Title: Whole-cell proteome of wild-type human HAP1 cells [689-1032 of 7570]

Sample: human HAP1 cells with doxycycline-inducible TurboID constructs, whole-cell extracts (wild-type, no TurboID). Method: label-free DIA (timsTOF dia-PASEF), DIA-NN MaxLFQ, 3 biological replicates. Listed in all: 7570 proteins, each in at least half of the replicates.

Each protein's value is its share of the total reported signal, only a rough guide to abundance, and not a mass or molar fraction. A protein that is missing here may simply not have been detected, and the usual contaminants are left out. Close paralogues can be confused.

Gene name,Description,Amount (%)
TMED10,Transmembrane emp24 domain-containing protein 10,0.029
EIF2B1,Translation initiation factor eIF2B subunit alpha,0.029
PDCD6IP,Programmed cell death 6-interacting protein,0.029
PRMT5,Protein arginine N-methyltransferase 5,0.029
CCDC124,Coiled-coil domain-containing protein 124,0.028
CALD1,Caldesmon,0.028
EIF1,Eukaryotic translation initiation factor 1,0.028
VTA1,Vacuolar protein sorting-associated protein VTA1 homolog,0.028
BANF1,Barrier-to-autointegration factor,0.028
NRDC,Nardilysin,0.028
RARS1,"Arginine--tRNA ligase, cytoplasmic",0.028
PDLIM5,PDZ and LIM domain protein 5,0.028
DHFR,Dihydrofolate reductase,0.028
ANKFY1,Rabankyrin-5,0.028
POLD1,DNA polymerase delta catalytic subunit,0.028
MIOS,GATOR2 complex protein MIOS,0.028
WDR77,Methylosome protein WDR77,0.028
POLE3,DNA polymerase epsilon subunit 3,0.028
ARFIP1,Arfaptin-1,0.028
EIF4G2,Eukaryotic translation initiation factor 4 gamma 2,0.028
THRAP3,Thyroid hormone receptor-associated protein 3,0.028
PBDC1,Protein PBDC1,0.028
NOL6,Nucleolar protein 6,0.028
PFAS,Phosphoribosylformylglycinamidine synthase,0.027
HYOU1,Hypoxia up-regulated protein 1,0.027
SET,Protein SET,0.027
IDH3A,"Isocitrate dehydrogenase [NAD] subunit alpha, mitochondrial",0.027
AIMP2,Aminoacyl tRNA synthase complex-interacting multifunctional protein 2,0.027
RCN1,Reticulocalbin-1,0.027
MCTS1,Malignant T-cell-amplified sequence 1,0.027
BASP1,Brain acid soluble protein 1,0.027
SEPTIN9,Septin-9,0.027
CMPK1,UMP-CMP kinase,0.027
ACTR3,Actin-related protein 3,0.027
G3BP2,Ras GTPase-activating protein-binding protein 2,0.027
CAPZA2,F-actin-capping protein subunit alpha-2,0.027
SNRPA,U1 small nuclear ribonucleoprotein A,0.027
SEPTIN7,Septin-7,0.027
PDLIM1,PDZ and LIM domain protein 1,0.027
COPE,Coatomer subunit epsilon,0.027
GOT1,"Aspartate aminotransferase, cytoplasmic",0.027
SRSF10,Serine/arginine-rich splicing factor 10,0.027
WARS1,"Tryptophan--tRNA ligase, cytoplasmic",0.027
SON,Protein SON,0.027
SAFB,Scaffold attachment factor B1,0.027
ABCE1,ATP-binding cassette sub-family E member 1,0.027
CBS,Cystathionine beta-synthase,0.026
DLD,"Dihydrolipoyl dehydrogenase, mitochondrial",0.026
USP5,Ubiquitin carboxyl-terminal hydrolase 5,0.026
HMGB1,High mobility group protein B1,0.026
MTA2,Metastasis-associated protein MTA2,0.026
PDHB,"Pyruvate dehydrogenase E1 component subunit beta, mitochondrial",0.026
DCTN2,Dynactin subunit 2,0.026
NSUN2,RNA cytosine C(5)-methyltransferase NSUN2,0.026
YBX3,Y-box-binding protein 3,0.026
RAB5C,Ras-related protein Rab-5C,0.026
PSMD9,26S proteasome non-ATPase regulatory subunit 9,0.026
DCTPP1,dCTP pyrophosphatase 1,0.026
PAFAH1B3,Platelet-activating factor acetylhydrolase IB subunit alpha1,0.026
DHX57,Putative ATP-dependent RNA helicase DHX57,0.026
CIRBP,Cold-inducible RNA-binding protein,0.026
AHCTF1,Protein ELYS,0.026
TCF12,Transcription factor 12,0.026
SPTBN1,"Spectrin beta chain, non-erythrocytic 1",0.026
UPF1,Regulator of nonsense transcripts 1,0.026
ATP5ME,"ATP synthase F(0) complex subunit e, mitochondrial",0.026
PTPN9,Tyrosine-protein phosphatase non-receptor type 9,0.026
PBK,Lymphokine-activated killer T-cell-originated protein kinase,0.026
ATP5MG,"ATP synthase F(0) complex subunit g, mitochondrial",0.026
TSN,Translin,0.026
JPT2,Jupiter microtubule associated homolog 2,0.026
CSNK2A1,Casein kinase II subunit alpha,0.026
EIF5B,Eukaryotic translation initiation factor 5B,0.026
NUP160,Nuclear pore complex protein Nup160,0.026
CPNE3,Copine-3,0.026
DIMT1,Dimethyladenosine transferase,0.026
PLS3,Plastin-3,0.025
BSG,Basigin,0.025
SRP54,Signal recognition particle subunit SRP54,0.025
MANF,Mesencephalic astrocyte-derived neurotrophic factor,0.025
SMC2,Structural maintenance of chromosomes protein 2,0.025
NOP2,28S rRNA (cytosine(4447)-C(5))-methyltransferase,0.025
ACAT2,"Acetyl-CoA acetyltransferase, cytosolic",0.025
RRM1,Ribonucleoside-diphosphate reductase large subunit,0.025
BLMH,Bleomycin hydrolase,0.025
CEBPZ,CCAAT/enhancer-binding protein zeta,0.025
MAD2L1,Mitotic spindle assembly checkpoint protein MAD2A,0.025
LUC7L,Putative RNA-binding protein Luc7-like 1,0.025
CRMP1,Dihydropyrimidinase-related protein 1,0.025
ATP5PF,"ATP synthase peripheral stalk subunit F6, mitochondrial",0.025
HAT1,Histone acetyltransferase type B catalytic subunit,0.025
GRSF1,G-rich sequence factor 1,0.025
TRRAP,Transformation/transcription domain-associated protein,0.025
ABCF1,ATP-binding cassette sub-family F member 1,0.025
HNRNPUL1,Heterogeneous nuclear ribonucleoprotein U-like protein 1,0.025
CORO1B,Coronin-1B,0.025
PPP1CB,Serine/threonine-protein phosphatase PP1-beta catalytic subunit,0.025
PSME2,Proteasome activator complex subunit 2,0.025
TXNRD1,"Thioredoxin reductase 1, cytoplasmic",0.025
PNP,Purine nucleoside phosphorylase,0.025
PDHA1,"Pyruvate dehydrogenase E1 component subunit alpha, somatic form, mitochondrial",0.025
KDM2A,Lysine-specific demethylase 2A,0.025
SRI,Sorcin,0.025
TCEA1,Transcription elongation factor A protein 1,0.025
LSM2,U6 snRNA-associated Sm-like protein LSm2,0.025
UBE2V2,Ubiquitin-conjugating enzyme E2 variant 2,0.025
CORO1C,Coronin-1C,0.025
MSH6,DNA mismatch repair protein Msh6,0.024
SRSF5,Serine/arginine-rich splicing factor 5,0.024
AK6,Adenylate kinase isoenzyme 6,0.024
TYMS,Thymidylate synthase,0.024
DDX23,Probable ATP-dependent RNA helicase DDX23,0.024
SRRT,Serrate RNA effector molecule homolog,0.024
CBX5,Chromobox protein homolog 5,0.024
LARP1,La-related protein 1,0.024
GNB2,Guanine nucleotide-binding protein G(I)/G(S)/G(T) subunit beta-2,0.024
TMX1,Thioredoxin-related transmembrane protein 1,0.024
COX4I1,"Cytochrome c oxidase subunit 4 isoform 1, mitochondrial",0.024
COX6B1,Cytochrome c oxidase subunit 6B1,0.024
PRPF40A,Pre-mRNA-processing factor 40 homolog A,0.024
TOP2A,DNA topoisomerase 2-alpha,0.024
PAK2,Serine/threonine-protein kinase PAK 2,0.024
COPS2,COP9 signalosome complex subunit 2,0.024
CELF1,CUGBP Elav-like family member 1,0.024
DDX18,ATP-dependent RNA helicase DDX18,0.024
PFDN6,Prefoldin subunit 6,0.024
AKAP12,A-kinase anchor protein 12,0.024
SRP68,Signal recognition particle subunit SRP68,0.024
SKP1,S-phase kinase-associated protein 1,0.024
STX7,Syntaxin-7,0.024
CKAP5,Cytoskeleton-associated protein 5,0.024
LYPLA1,Acyl-protein thioesterase 1,0.024
MRPL12,Large ribosomal subunit protein bL12m,0.023
FERMT2,Fermitin family homolog 2,0.023
POLR2B,DNA-directed RNA polymerase II subunit RPB2,0.023
TPR,Nucleoprotein TPR,0.023
UBE2K,Ubiquitin-conjugating enzyme E2 K,0.023
SAE1,SUMO-activating enzyme subunit 1,0.023
LARS1,"Leucine--tRNA ligase, cytoplasmic",0.023
ATP6V1A,V-type proton ATPase catalytic subunit A,0.023
FHL1,Four and a half LIM domains protein 1,0.023
SRP72,Signal recognition particle subunit SRP72,0.023
KIF5B,Kinesin-1 heavy chain,0.023
SNRPB2,U2 small nuclear ribonucleoprotein B'',0.023
EIF4B,Eukaryotic translation initiation factor 4B,0.023
DNAJC9,DnaJ homolog subfamily C member 9,0.023
STK39,STE20/SPS1-related proline-alanine-rich protein kinase,0.023
DYNC1LI1,Cytoplasmic dynein 1 light intermediate chain 1,0.023
VPS35,Vacuolar protein sorting-associated protein 35,0.023
GPC4,Glypican-4,0.023
VDAC3,Non-selective voltage-gated ion channel VDAC3,0.023
SUMO1,Small ubiquitin-related modifier 1,0.023
LUC7L2,Putative RNA-binding protein Luc7-like 2,0.023
PSPC1,Paraspeckle component 1,0.023
GCN1,Stalled ribosome sensor GCN1,0.023
CDV3,Protein CDV3 homolog,0.023
HACD3,Very-long-chain (3R)-3-hydroxyacyl-CoA dehydratase 3,0.023
DNAJC2,DnaJ homolog subfamily C member 2,0.023
MAPK1,Mitogen-activated protein kinase 1,0.023
CIAO1,Probable cytosolic iron-sulfur protein assembly protein CIAO1,0.023
SPCS3,Signal peptidase complex subunit 3,0.023
DNAJC8,DnaJ homolog subfamily C member 8,0.022
GFPT1,Glutamine--fructose-6-phosphate aminotransferase [isomerizing] 1,0.022
CHORDC1,Cysteine and histidine-rich domain-containing protein 1,0.022
ATAD3A,ATPase family AAA domain-containing protein 3A,0.022
RCN2,Reticulocalbin-2,0.022
AP2B1,AP-2 complex subunit beta,0.022
NUP50,Nuclear pore complex protein Nup50,0.022
FAM98B,Protein FAM98B,0.022
LAMC1,Laminin subunit gamma-1,0.022
SSR4,Translocon-associated protein subunit delta,0.022
PLIN3,Perilipin-3,0.022
DECR1,"2,4-dienoyl-CoA reductase [(3E)-enoyl-CoA-producing], mitochondrial",0.022
EIF2A,Eukaryotic translation initiation factor 2A,0.022
PIN1,Peptidyl-prolyl cis-trans isomerase NIMA-interacting 1,0.022
UBE2L3,Ubiquitin-conjugating enzyme E2 L3,0.022
RPA2,Replication protein A 32 kDa subunit,0.022
GET3,ATPase GET3,0.022
SH3BGRL3,SH3 domain-binding glutamic acid-rich-like protein 3,0.022
PPP2CA,Serine/threonine-protein phosphatase 2A catalytic subunit alpha isoform,0.022
MESD,LRP chaperone MESD,0.022
TOMM34,Mitochondrial import receptor subunit TOM34,0.022
PSMD8,26S proteasome non-ATPase regulatory subunit 8,0.022
SLC3A2,Amino acid transporter heavy chain SLC3A2,0.022
CTSB,Cathepsin B,0.022
CNPY2,Protein canopy homolog 2,0.022
CTNNBL1,Beta-catenin-like protein 1,0.022
LAMTOR1,Ragulator complex protein LAMTOR1,0.022
MAP2K1,Dual specificity mitogen-activated protein kinase kinase 1,0.022
TCOF1,Treacle protein,0.022
VRK1,Serine/threonine-protein kinase VRK1,0.022
LTA4H,Leukotriene A-4 hydrolase,0.022
TTLL12,Tubulin--tyrosine ligase-like protein 12,0.022
HCFC1,Host cell factor 1,0.022
HARS1,"Histidine--tRNA ligase, cytoplasmic",0.022
COX17,Cytochrome c oxidase copper chaperone,0.021
MAT2B,Methionine adenosyltransferase 2 subunit beta,0.021
LSM8,U6 snRNA-associated Sm-like protein LSm8,0.021
CSTF2,Cleavage stimulation factor subunit 2,0.021
SEPTIN11,Septin-11,0.021
SLC25A6,ADP/ATP translocase 3,0.021
NOP10,H/ACA ribonucleoprotein complex subunit 3,0.021
CTTN,Src substrate cortactin,0.021
BAG6,Large proline-rich protein BAG6,0.021
SCP2,Sterol carrier protein 2,0.021
DNAJC7,DnaJ homolog subfamily C member 7,0.021
SLC25A5,ADP/ATP translocase 2,0.021
PRPSAP2,Phosphoribosyl pyrophosphate synthase-associated protein 2,0.021
ACTL6A,Actin-like protein 6A,0.021
COX5B,"Cytochrome c oxidase subunit 5B, mitochondrial",0.021
DDOST,Dolichyl-diphosphooligosaccharide--protein glycosyltransferase 48 kDa subunit,0.021
AAAS,Aladin,0.021
HDAC2,Histone deacetylase 2,0.021
PNN,Pinin,0.021
QARS1,Glutamine--tRNA ligase,0.021
ENY2,Transcription and mRNA export factor ENY2,0.021
PGLS,6-phosphogluconolactonase,0.021
HNRNPUL2,Heterogeneous nuclear ribonucleoprotein U-like protein 2,0.021
ATP6V1E1,V-type proton ATPase subunit E 1,0.021
LSM7,U6 snRNA-associated Sm-like protein LSm7,0.021
BZW2,eIF5-mimic protein 1,0.021
GSR,"Glutathione reductase, mitochondrial",0.021
ACTN1,Alpha-actinin-1,0.021
ACO2,"Aconitate hydratase, mitochondrial",0.021
LSM4,U6 snRNA-associated Sm-like protein LSm4,0.021
EXOSC4,Exosome complex component RRP41,0.021
MAPK3,Mitogen-activated protein kinase 3,0.021
SF3A2,Splicing factor 3A subunit 2,0.021
ASCC3,Activating signal cointegrator 1 complex subunit 3,0.021
PGM2,Phosphopentomutase,0.021
CHCHD3,MICOS complex subunit MIC19,0.021
DCTN5,Dynactin subunit 5,0.021
MIX23,Protein MIX23,0.021
MVD,Diphosphomevalonate decarboxylase,0.021
HDGFL2,Hepatoma-derived growth factor-related protein 2,0.021
SNX2,Sorting nexin-2,0.02
CIAPIN1,Anamorsin,0.02
HADHB,"Trifunctional enzyme subunit beta, mitochondrial",0.02
DUS3L,tRNA-dihydrouridine(47) synthase [NAD(P)(+)]-like,0.02
SUMO2,Small ubiquitin-related modifier 2,0.02
HSF1,Heat shock factor protein 1,0.02
PDCD10,Programmed cell death protein 10,0.02
VPS26A,Vacuolar protein sorting-associated protein 26A,0.02
SDHA,"Succinate dehydrogenase [ubiquinone] flavoprotein subunit, mitochondrial",0.02
YTHDF2,YTH domain-containing family protein 2,0.02
POLR2C,DNA-directed RNA polymerase II subunit RPB3,0.02
FXR1,RNA-binding protein FXR1,0.02
UCHL3,Ubiquitin carboxyl-terminal hydrolase isozyme L3,0.02
LRRC47,Leucine-rich repeat-containing protein 47,0.02
PSMD7,26S proteasome non-ATPase regulatory subunit 7,0.02
BLVRA,Biliverdin reductase A,0.02
ATXN2L,Ataxin-2-like protein,0.02
CTPS1,CTP synthase 1,0.02
COX7A2,"Cytochrome c oxidase subunit 7A2, mitochondrial",0.02
SERPINB6,Serpin B6,0.02
EIF4E,Eukaryotic translation initiation factor 4E,0.02
KIF11,Kinesin-like protein KIF11,0.02
NPLOC4,Nuclear protein localization protein 4 homolog,0.02
RAB1A,Ras-related protein Rab-1A,0.02
NTMT1,N-terminal Xaa-Pro-Lys N-methyltransferase 1,0.02
USP9X,Ubiquitin carboxyl-terminal hydrolase 9X,0.02
RDX,Radixin,0.02
EIF2B2,Translation initiation factor eIF2B subunit beta,0.02
XRN2,5'-3' exoribonuclease 2,0.02
HSBP1,Heat shock factor-binding protein 1,0.02
TOMM22,Mitochondrial import receptor subunit TOM22 homolog,0.02
SLC1A5,Neutral amino acid transporter B(0),0.02
NOSIP,Nitric oxide synthase-interacting protein,0.02
TUBB3,Tubulin beta-3 chain,0.02
UGDH,UDP-glucose 6-dehydrogenase,0.02
DST,Dystonin,0.02
NPC2,NPC intracellular cholesterol transporter 2,0.02
HYPK,Huntingtin-interacting protein K,0.02
ACTR1A,Alpha-centractin,0.02
NUP155,Nuclear pore complex protein Nup155,0.02
S100A11,Protein S100-A11,0.02
RIPK1,Receptor-interacting serine/threonine-protein kinase 1,0.02
SEC61G,Protein transport protein Sec61 subunit gamma,0.02
IPO4,Importin-4,0.02
MTREX,Exosome RNA helicase MTR4,0.02
ADSL,Adenylosuccinate lyase,0.02
PPIF,"Peptidyl-prolyl cis-trans isomerase F, mitochondrial",0.02
CHAMP1,Chromosome alignment-maintaining phosphoprotein 1,0.02
CROCC,Rootletin,0.02
YKT6,Synaptobrevin homolog YKT6,0.02
GTPBP4,GTP-binding protein 4,0.019
ABCF2,ATP-binding cassette sub-family F member 2,0.019
SRSF11,Serine/arginine-rich splicing factor 11,0.019
PCK2,"Phosphoenolpyruvate carboxykinase [GTP], mitochondrial",0.019
SMC4,Structural maintenance of chromosomes protein 4,0.019
BCLAF1,Bcl-2-associated transcription factor 1,0.019
NMT1,Glycylpeptide N-tetradecanoyltransferase 1,0.019
CLTB,Clathrin light chain B,0.019
ZNRD2,Protein ZNRD2,0.019
PIR,Pirin,0.019
BAG2,BAG family molecular chaperone regulator 2,0.019
ARPC5,Actin-related protein 2/3 complex subunit 5,0.019
CRKL,Crk-like protein,0.019
RECQL,ATP-dependent DNA helicase Q1,0.019
TPD52,Tumor protein D52,0.019
DDX46,Probable ATP-dependent RNA helicase DDX46,0.019
ARF4,ADP-ribosylation factor 4,0.019
ADSS2,Adenylosuccinate synthetase isozyme 2,0.019
RPL26,Large ribosomal subunit protein uL24,0.019
SCRN1,Secernin-1,0.019
NUMA1,Nuclear mitotic apparatus protein 1,0.019
HK1,Hexokinase-1,0.019
SDCBP,Syntenin-1,0.019
ACAA2,"3-ketoacyl-CoA thiolase, mitochondrial",0.019
PPP5C,Serine/threonine-protein phosphatase 5,0.019
RFC2,Replication factor C subunit 2,0.019
SNX3,Sorting nexin-3,0.019
UGP2,UTP--glucose-1-phosphate uridylyltransferase,0.019
SEC31A,Protein transport protein Sec31A,0.019
SMN1,Survival motor neuron protein,0.019
MIB1,E3 ubiquitin-protein ligase MIB1,0.019
GEMIN5,Gem-associated protein 5,0.019
FLNB,Filamin-B,0.019
KIF1A,Kinesin-like protein KIF1A,0.019
IDI1,Isopentenyl-diphosphate Delta-isomerase 1,0.019
LRRC40,Leucine-rich repeat-containing protein 40,0.019
IPO9,Importin-9,0.019
AIMP1,Aminoacyl tRNA synthase complex-interacting multifunctional protein 1,0.019
PAFAH1B1,Platelet-activating factor acetylhydrolase IB subunit beta,0.019
ATP6V1B2,"V-type proton ATPase subunit B, brain isoform",0.019
ATP1A1,Sodium/potassium-transporting ATPase subunit alpha-1,0.019
TBCB,Tubulin-folding cofactor B,0.019
SMC3,Structural maintenance of chromosomes protein 3,0.019
OAT,"Ornithine aminotransferase, mitochondrial",0.019
SSBP1,"Single-stranded DNA-binding protein, mitochondrial",0.019
SUCLG1,"Succinate--CoA ligase [ADP/GDP-forming] subunit alpha, mitochondrial",0.019
SMU1,WD40 repeat-containing protein SMU1,0.019
USP39,Ubiquitin carboxyl-terminal hydrolase 39,0.019
COLGALT1,Procollagen galactosyltransferase 1,0.019
KPNA3,Importin subunit alpha-4,0.019
SMG1,Serine/threonine-protein kinase SMG1,0.019
RPN2,Dolichyl-diphosphooligosaccharide--protein glycosyltransferase subunit 2,0.019
SMC1A,Structural maintenance of chromosomes protein 1A,0.018
GIPC1,PDZ domain-containing protein GIPC1,0.018
ADD1,Alpha-adducin,0.018
ARPC1A,Actin-related protein 2/3 complex subunit 1A,0.018
RBX1,E3 ubiquitin-protein ligase RBX1,0.018
HMMR,Hyaluronan mediated motility receptor,0.018
CPNE1,Copine-1,0.018